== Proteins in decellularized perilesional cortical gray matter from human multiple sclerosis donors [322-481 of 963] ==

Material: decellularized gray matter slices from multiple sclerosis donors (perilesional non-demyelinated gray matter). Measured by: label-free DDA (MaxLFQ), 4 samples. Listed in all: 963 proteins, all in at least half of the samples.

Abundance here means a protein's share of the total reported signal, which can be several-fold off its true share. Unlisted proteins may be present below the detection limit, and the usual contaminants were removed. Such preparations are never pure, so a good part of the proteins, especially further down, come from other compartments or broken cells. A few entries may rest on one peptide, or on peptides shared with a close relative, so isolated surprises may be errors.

* GLS – Glutaminase kidney isoform, mitochondrial [O94925] | 0.027%, annotated in: mitochondrion and cytoplasm
* VPS35 – Vacuolar protein sorting-associated protein 35 [Q96QK1] | 0.027%, annotated in: cytoplasm and membrane
* PAFAH1B1 – Platelet-activating factor acetylhydrolase IB subunit beta [P43034] | 0.027%, annotated in: cytoplasm and cytoskeleton
* CCT3 – T-complex protein 1 subunit gamma [P49368] | 0.027%, seen in 3 of 4, annotated in: cytoplasm
* TTN – Titin [Q8WZ42] | 0.027%, seen in 2 of 4, annotated in: cytoplasm and nucleus
* HNRNPH2 – Heterogeneous nuclear ribonucleoprotein H2 [P55795] | 0.026%, seen in 3 of 4, annotated in: nucleus and nucleoplasm
* FHL1 – Four and a half LIM domains protein 1 [Q13642] | 0.026%, seen in 3 of 4, annotated in: cytoplasm and nucleus
* NDUFB10 – NADH dehydrogenase [ubiquinone] 1 beta subcomplex subunit 10 [O96000] | 0.026%, annotated in: mitochondrion
* HSD17B12 – Very-long-chain 3-oxoacyl-CoA reductase [Q53GQ0] | 0.026%, annotated in: endoplasmic reticulum
* HACD3 – Very-long-chain (3R)-3-hydroxyacyl-CoA dehydratase 3 [Q9P035] | 0.026%, seen in 3 of 4, annotated in: endoplasmic reticulum
* ALDH6A1 – Methylmalonate-semialdehyde/malonate-semialdehyde dehydrogenase [acylating], mitochondrial [Q02252] | 0.026%, seen in 3 of 4, annotated in: mitochondrion
* ARHGDIA – Rho GDP-dissociation inhibitor 1 [P52565] | 0.025%, seen in 3 of 4, annotated in: cytoplasm
* HSPH1 – Heat shock protein 105 kDa [Q92598] | 0.025%, seen in 3 of 4, annotated in: cytoplasm
* PRDX5 – Peroxiredoxin-5, mitochondrial [P30044] | 0.025%, annotated in: mitochondrion and cytoplasm
* RAN – GTP-binding nuclear protein Ran [P62826] | 0.025%, seen in 3 of 4, annotated in: nucleus and cytoplasm
* DYNLL1 – Dynein light chain 1, cytoplasmic [P63167] | 0.025%, seen in 3 of 4, annotated in: cytoplasm and cytoskeleton
* MAG – Myelin-associated glycoprotein [P20916] | 0.025%, annotated in: cell membrane and membrane raft
* CEND1 – Cell cycle exit and neuronal differentiation protein 1 [Q8N111] | 0.025%, annotated in: membrane
* CRYM – Ketimine reductase mu-crystallin [Q14894] | 0.025%, annotated in: cytoplasm
* HNRNPC – Heterogeneous nuclear ribonucleoproteins C1/C2 [P07910] | 0.025%, annotated in: nucleus
* OGDH – 2-oxoglutarate dehydrogenase complex component E1 [Q02218] | 0.025%, annotated in: mitochondrion and nucleus
* PHF24 – PHD finger protein 24 [Q9UPV7] | 0.024%
* CORO1A – Coronin-1A [P31146] | 0.024%, annotated in: cytoplasm and cytoskeleton
* ACSL6 – Long-chain-fatty-acid--CoA ligase 6 [Q9UKU0] | 0.024%, annotated in: mitochondrion and peroxisome
* VSNL1 – Visinin-like protein 1 [P62760] | 0.024%, seen in 3 of 4
* PDHA1 – Pyruvate dehydrogenase E1 component subunit alpha, somatic form, mitochondrial [P08559] | 0.023%, annotated in: mitochondrion
* ABAT – 4-aminobutyrate aminotransferase, mitochondrial [P80404] | 0.023%, annotated in: mitochondrion
* ERLIN2 – Erlin-2 [O94905] | 0.023%, annotated in: endoplasmic reticulum
* DNAJC6 – Auxilin [O75061] | 0.023%, annotated in: cytoplasmic vesicle and clathrin-coated vesicle
* KCNAB2 – Voltage-gated potassium channel subunit beta-2 [Q13303] | 0.023%, annotated in: cytoplasm and membrane
* GLUL – Glutamine synthetase [P15104] | 0.022%, seen in 3 of 4, annotated in: cytoplasm and cytosol
* SLC4A10 – Sodium-driven chloride bicarbonate exchanger [Q6U841] | 0.022%, annotated in: basolateral cell membrane and apical cell membrane
* RAP1GDS1 – Rap1 GTPase-GDP dissociation stimulator 1 [P52306] | 0.022%, annotated in: cytoplasm and cytosol
* PRKCA – Protein kinase C alpha type [P17252] | 0.022%, seen in 3 of 4, annotated in: cytoplasm and cell membrane
* GABRA1 – Gamma-aminobutyric acid receptor subunit alpha-1 [P14867] | 0.022%, seen in 3 of 4, annotated in: postsynaptic cell membrane and cell membrane
* SNAP91 – Clathrin coat assembly protein AP180 [O60641] | 0.022%, annotated in: cell membrane and membrane
* NIPSNAP2 – Protein NipSnap homolog 2 [O75323] | 0.021%, annotated in: mitochondrion
* NIPSNAP1 – Protein NipSnap homolog 1 [Q9BPW8] | 0.021%, seen in 3 of 4, annotated in: mitochondrion
* NDUFB9 – NADH dehydrogenase [ubiquinone] 1 beta subcomplex subunit 9 [Q9Y6M9] | 0.021%, seen in 3 of 4, annotated in: mitochondrion
* HNRNPK – Heterogeneous nuclear ribonucleoprotein K [P61978] | 0.021%, annotated in: cytoplasm and nucleus
* RAB35 – Ras-related protein Rab-35 [Q15286] | 0.021%, annotated in: cell membrane and membrane
* OPALIN – Opalin [Q96PE5] | 0.021%, annotated in: cell membrane
* HADHA – Trifunctional enzyme subunit alpha, mitochondrial [P40939] | 0.02%, annotated in: mitochondrion
* CAMK2G – Calcium/calmodulin-dependent protein kinase type II subunit gamma [Q13555] | 0.02%, seen in 3 of 4, annotated in: sarcoplasmic reticulum membrane
* ATP6AP1 – V-type proton ATPase subunit S1 [Q15904] | 0.02%, seen in 3 of 4, annotated in: endoplasmic reticulum and cytoplasmic vesicle
* NDUFB5 – NADH dehydrogenase [ubiquinone] 1 beta subcomplex subunit 5, mitochondrial [O43674] | 0.02%, annotated in: mitochondrion
* GAP43 – Neuromodulin [P17677] | 0.02%, seen in 3 of 4, annotated in: cell membrane and cell projection
* ARHGAP1 – Rho GTPase-activating protein 1 [Q07960] | 0.02%, annotated in: cytoplasm
* PRDX6 – Peroxiredoxin-6 [P30041] | 0.02%, seen in 3 of 4, annotated in: cytoplasm and lysosome
* NME1 – Nucleoside diphosphate kinase A [P15531] | 0.02%, annotated in: cytoplasm and nucleus
* PPP3CA – Protein phosphatase 3 catalytic subunit alpha [Q08209] | 0.02%, annotated in: cytoplasm and cell membrane
* KPNB1 – Importin subunit beta-1 [Q14974] | 0.02%, annotated in: cytoplasm and nucleus
* OTUB1 – Ubiquitin thioesterase OTUB1 [Q96FW1] | 0.02%, seen in 2 of 4, annotated in: cytoplasm
* HADHB – Trifunctional enzyme subunit beta, mitochondrial [P55084] | 0.02%, annotated in: mitochondrion and endoplasmic reticulum
* ARPC4 – Actin-related protein 2/3 complex subunit 4 [P59998] | 0.019%, seen in 3 of 4, annotated in: cytoplasm and cytoskeleton
* ARL8B – ADP-ribosylation factor-like protein 8B [Q9NVJ2] | 0.019%, seen in 3 of 4, annotated in: late endosome membrane and lysosome
* SCRN1 – Secernin-1 [Q12765] | 0.019%, annotated in: cytoplasm
* NDUFS7 – NADH dehydrogenase [ubiquinone] iron-sulfur protein 7, mitochondrial [O75251] | 0.019%, annotated in: mitochondrion
* ACLY – ATP-citrate synthase [P53396] | 0.019%, annotated in: cytoplasm and cytosol
* ANK3 – Ankyrin-3 [Q12955] | 0.019%, annotated in: cytoplasm and cytoskeleton
* MECP2 – Methyl-CpG-binding protein 2 [P51608] | 0.019%, annotated in: nucleus
* CAP1 – Adenylyl cyclase-associated protein 1 [Q01518] | 0.019%, annotated in: cell membrane
* CPNE6 – Copine-6 [O95741] | 0.019%, annotated in: cytoplasm and cell membrane
* HAPLN4 – Hyaluronan and proteoglycan link protein 4 [Q86UW8] | 0.019%, annotated in: secreted and extracellular space
* AMPH – Amphiphysin [P49418] | 0.019%, annotated in: cytoplasmic vesicle and secretory vesicle
* CDS2 – Phosphatidate cytidylyltransferase 2 [O95674] | 0.019%, annotated in: endoplasmic reticulum
* FARSA – Phenylalanine--tRNA ligase alpha subunit [Q9Y285] | 0.018%, annotated in: cytoplasm
* SH3GL2 – Endophilin-A1 [Q99962] | 0.018%, annotated in: cytoplasm and membrane
* OMG – Oligodendrocyte-myelin glycoprotein [P23515] | 0.018%, seen in 3 of 4, annotated in: cell membrane
* PRKACB – cAMP-dependent protein kinase catalytic subunit beta [P22694] | 0.018%, annotated in: cytoplasm and cell membrane
* SLC4A4 – Electrogenic sodium bicarbonate cotransporter 1 [Q9Y6R1] | 0.018%, annotated in: basolateral cell membrane and cell membrane
* RACK1 – Small ribosomal subunit protein RACK1 [P63244] | 0.018%, seen in 3 of 4, annotated in: cell membrane and cytoplasm
* PCBP1 – Poly(rC)-binding protein 1 [Q15365] | 0.018%, annotated in: nucleus and cytoplasm
* ARF4 – ADP-ribosylation factor 4 [P18085] | 0.018%, annotated in: Golgi and membrane
* KBTBD11 – Kelch repeat and BTB domain-containing protein 11 [O94819] | 0.017%, seen in 3 of 4
* VCP – Transitional endoplasmic reticulum ATPase [P55072] | 0.017%, annotated in: cytoplasm and cytosol
* PLCB1 – 1-phosphatidylinositol 4,5-bisphosphate phosphodiesterase beta-1 [Q9NQ66] | 0.017%, annotated in: nucleus and cytoplasm
* MYO1D – Unconventional myosin-Id [O94832] | 0.017%, seen in 2 of 4, annotated in: cytoplasm and perikaryon
* DLG4 – Disks large homolog 4 [P78352] | 0.017%, seen in 3 of 4, annotated in: cell membrane and postsynaptic density
* CNDP2 – Cytosolic non-specific dipeptidase [Q96KP4] | 0.017%, annotated in: cytoplasm
* RPN1 – Dolichyl-diphosphooligosaccharide--protein glycosyltransferase subunit 1 [P04843] | 0.017%, seen in 3 of 4, annotated in: endoplasmic reticulum and melanosome
* PIP4K2B – Phosphatidylinositol 5-phosphate 4-kinase type-2 beta [P78356] | 0.016%, seen in 3 of 4, annotated in: endoplasmic reticulum and cell membrane
* DMXL2 – DmX-like protein 2 [Q8TDJ6] | 0.016%, annotated in: cytoplasmic vesicle and secretory vesicle
* DNAJC11 – DnaJ homolog subfamily C member 11 [Q9NVH1] | 0.016%, annotated in: mitochondrion
* HYOU1 – Hypoxia up-regulated protein 1 [Q9Y4L1] | 0.016%, annotated in: endoplasmic reticulum
* ARPC2 – Actin-related protein 2/3 complex subunit 2 [O15144] | 0.016%, annotated in: cytoplasm and cytoskeleton
* AGK – Acylglycerol kinase, mitochondrial [Q53H12] | 0.016%, seen in 3 of 4, annotated in: mitochondrion
* DLD – Dihydrolipoyl dehydrogenase, mitochondrial [P09622] | 0.016%, seen in 3 of 4, annotated in: mitochondrion and nucleus
* PRKCE – Protein kinase C epsilon type [Q02156] | 0.016%, seen in 3 of 4, annotated in: cytoplasm and cytoskeleton
* GDI2 – Rab GDP dissociation inhibitor beta [P50395] | 0.016%, annotated in: cytoplasm and membrane
* MATR3 – Matrin-3 [P43243] | 0.016%, annotated in: nucleus
* GPX4 – Phospholipid hydroperoxide glutathione peroxidase GPX4 [P36969] | 0.016%, seen in 3 of 4, annotated in: mitochondrion and cytoplasm
* ATP5MF – ATP synthase F(0) complex subunit f, mitochondrial [P56134] | 0.016%, annotated in: mitochondrion
* AK1 – Adenylate kinase isoenzyme 1 [P00568] | 0.016%, annotated in: cytoplasm
* MTHFD1 – C-1-tetrahydrofolate synthase, cytoplasmic [P11586] | 0.015%, seen in 2 of 4, annotated in: cytoplasm
* ATP6V1C1 – V-type proton ATPase subunit C 1 [P21283] | 0.015%, seen in 3 of 4, annotated in: cytoplasmic vesicle and secretory vesicle
* ESYT1 – Extended synaptotagmin-1 [Q9BSJ8] | 0.015%, annotated in: endoplasmic reticulum and cell membrane
* SEPTIN6 – Septin-6 [Q14141] | 0.015%, seen in 3 of 4, annotated in: cytoplasm and cytoskeleton
* TMEM30A – Cell cycle control protein 50A [Q9NV96] | 0.015%, seen in 3 of 4, annotated in: membrane and cell membrane
* SLC12A2 – Solute carrier family 12 member 2 [P55011] | 0.015%, seen in 2 of 4, annotated in: basolateral cell membrane
* GNA11 – Guanine nucleotide-binding protein subunit alpha-11 [P29992] | 0.015%, annotated in: cell membrane and cytoplasm
* PRDX2 – Peroxiredoxin-2 [P32119] | 0.015%, seen in 3 of 4, annotated in: cytoplasm
* ATP8A1 – Phospholipid-transporting ATPase IA [Q9Y2Q0] | 0.015%, annotated in: cytoplasmic vesicle and secretory vesicle
* ATP6V1E1 – V-type proton ATPase subunit E 1 [P36543] | 0.015%, annotated in: apical cell membrane and cytoplasmic vesicle
* ATP5MG – ATP synthase F(0) complex subunit g, mitochondrial [O75964] | 0.015%, seen in 2 of 4, annotated in: mitochondrion
* CCT5 – T-complex protein 1 subunit epsilon [P48643] | 0.015%, annotated in: cytoplasm and cytoskeleton
* SNX3 – Sorting nexin-3 [O60493] | 0.015%, seen in 3 of 4, annotated in: early endosome and cytoplasmic vesicle
* HNRNPD – Heterogeneous nuclear ribonucleoprotein D0 [Q14103] | 0.014%, annotated in: nucleus and cytoplasm
* CTNNA2 – Catenin alpha-2 [P26232] | 0.014%, annotated in: cell membrane and cytoplasm
* MTCH1 – Mitochondrial carrier homolog 1 [Q9NZJ7] | 0.014%, seen in 3 of 4, annotated in: mitochondrion
* SSBP1 – Single-stranded DNA-binding protein, mitochondrial [Q04837] | 0.014%, annotated in: mitochondrion
* CCT4 – T-complex protein 1 subunit delta [P50991] | 0.014%, annotated in: cytoplasm and melanosome
* RAP2A – Ras-related protein Rap-2a [P10114] | 0.014%, annotated in: midbody and cell projection
* RPL4 – Large ribosomal subunit protein uL4 [P36578] | 0.014%, seen in 3 of 4, annotated in: cytoplasm
* PSMD2 – 26S proteasome non-ATPase regulatory subunit 2 [Q13200] | 0.014%, seen in 3 of 4
* MAP1LC3B – Microtubule-associated protein 1 light chain 3 beta [Q9GZQ8] | 0.014%, seen in 2 of 4, annotated in: cytoplasmic vesicle and autophagosome membrane
* RPLP0 – Large ribosomal subunit protein uL10 [P05388] | 0.014%, seen in 3 of 4, annotated in: nucleus and cytoplasm
* OXCT1 – Succinyl-CoA:3-ketoacid coenzyme A transferase 1, mitochondrial [P55809] | 0.014%, annotated in: mitochondrion
* KIF5C – Kinesin heavy chain isoform 5C [O60282] | 0.014%, annotated in: cytoplasm and cytoskeleton
* PI4KA – Phosphatidylinositol 4-kinase alpha [P42356] | 0.014%, annotated in: cytoplasm and cell membrane
* SAMM50 – Sorting and assembly machinery component 50 homolog [Q9Y512] | 0.014%, seen in 3 of 4, annotated in: mitochondrion and cytoplasm
* PRKAG1 – 5'-AMP-activated protein kinase subunit gamma-1 [P54619] | 0.013%
* CORO2B – Coronin-2B [Q9UQ03] | 0.013%, seen in 2 of 4, annotated in: cytoplasm and cytoskeleton
* NDUFA5 – NADH dehydrogenase [ubiquinone] 1 alpha subcomplex subunit 5 [Q16718] | 0.013%, annotated in: mitochondrion
* TECR – Very-long-chain enoyl-CoA reductase [Q9NZ01] | 0.013%, seen in 3 of 4, annotated in: endoplasmic reticulum
* CAMK2D – Calcium/calmodulin-dependent protein kinase type II subunit delta [Q13557] | 0.013%, seen in 2 of 4, annotated in: cell membrane and sarcolemma
* TUBB2B – Tubulin beta-2B chain [Q9BVA1] | 0.013%, annotated in: cytoplasm and cytoskeleton
* ACTR2 – Actin-related protein 2 [P61160] | 0.013%, annotated in: cytoplasm and cytoskeleton
* SOD2 – Superoxide dismutase [Mn], mitochondrial [P04179] | 0.013%, annotated in: mitochondrion
* SLC1A4 – Neutral amino acid transporter A [P43007] | 0.013%, seen in 3 of 4, annotated in: membrane and melanosome
* ACTN4 – Alpha-actinin-4 [O43707] | 0.013%, seen in 3 of 4, annotated in: nucleus and cytoplasm
* TUFM – Elongation factor Tu, mitochondrial [P49411] | 0.013%, seen in 2 of 4, annotated in: mitochondrion
* ADD2 – Beta-adducin [P35612] | 0.013%, seen in 3 of 4, annotated in: cytoplasm and cytoskeleton
* BCAN – Brevican core protein [Q96GW7] | 0.013%, annotated in: secreted and extracellular space
* AP3B2 – AP-3 complex subunit beta-2 [Q13367] | 0.013%, seen in 3 of 4, annotated in: cytoplasmic vesicle and clathrin-coated vesicle membrane
* LSAMP – Limbic system-associated membrane protein [Q13449] | 0.013%, annotated in: cell membrane
* CSNK2A1 – Casein kinase II subunit alpha [P68400] | 0.013%, annotated in: nucleus
* AP3D1 – AP-3 complex subunit delta-1 [O14617] | 0.013%, annotated in: cytoplasm and Golgi
* FTH1 – Ferritin heavy chain [P02794] | 0.013%, seen in 3 of 4, annotated in: cytoplasm and lysosome
* RPL18 – Large ribosomal subunit protein eL18 [Q07020] | 0.013%, seen in 3 of 4, annotated in: cytoplasm and cytosol
* TLN2 – Talin-2 [Q9Y4G6] | 0.012%, annotated in: cytoplasm and cell junction
* CLIC4 – Chloride intracellular channel protein 4 [Q9Y696] | 0.012%, seen in 3 of 4, annotated in: cytoplasm and cytoskeleton
* COX5A – Cytochrome c oxidase subunit 5A, mitochondrial [P20674] | 0.012%, annotated in: mitochondrion
* RAB1A – Ras-related protein Rab-1A [P62820] | 0.012%, seen in 3 of 4, annotated in: Golgi and endoplasmic reticulum
* GNA13 – Guanine nucleotide-binding protein subunit alpha-13 [Q14344] | 0.012%, annotated in: cell membrane and melanosome
* BSN – Protein bassoon [Q9UPA5] | 0.012%, seen in 3 of 4, annotated in: cytoplasm and presynaptic active zone
* STK39 – STE20/SPS1-related proline-alanine-rich protein kinase [Q9UEW8] | 0.012%, annotated in: cytoplasm and nucleus
* SDHB – Succinate dehydrogenase [ubiquinone] iron-sulfur subunit, mitochondrial [P21912] | 0.012%, annotated in: mitochondrion
* NDUFS8 – NADH dehydrogenase [ubiquinone] iron-sulfur protein 8, mitochondrial [O00217] | 0.012%, annotated in: mitochondrion
* ACTR1B – Beta-centractin [P42025] | 0.012%, annotated in: cytoplasm and cytoskeleton
* XRCC6 – X-ray repair cross-complementing protein 6 [P12956] | 0.012%, seen in 3 of 4, annotated in: nucleus and chromosome
* HNRNPA0 – Heterogeneous nuclear ribonucleoprotein A0 [Q13151] | 0.012%, seen in 3 of 4, annotated in: nucleus
* PLEKHB1 – Pleckstrin homology domain-containing family B member 1 [Q9UF11] | 0.012%, seen in 2 of 4, annotated in: membrane and cytoplasm
* CLU – Clusterin [P10909] | 0.011%, seen in 2 of 4, annotated in: secreted and cytoplasm
* DNAJA2 – DnaJ homolog subfamily A member 2 [O60884] | 0.011%, seen in 3 of 4, annotated in: membrane
* KIF21A – Kinesin-like protein KIF21A [Q7Z4S6] | 0.011%, seen in 3 of 4, annotated in: cytoplasm and cytoskeleton
* RGS7 – Regulator of G-protein signaling 7 [P49802] | 0.011%, annotated in: cytoplasm and cytosol
* HP1BP3 – Heterochromatin protein 1-binding protein 3 [Q5SSJ5] | 0.011%, annotated in: nucleus and chromosome
* PADI2 – Protein-arginine deiminase type-2 [Q9Y2J8] | 0.011%, annotated in: cytoplasm
* IGKC – Immunoglobulin kappa constant [P01834] | 0.011%, seen in 2 of 4, annotated in: secreted and cell membrane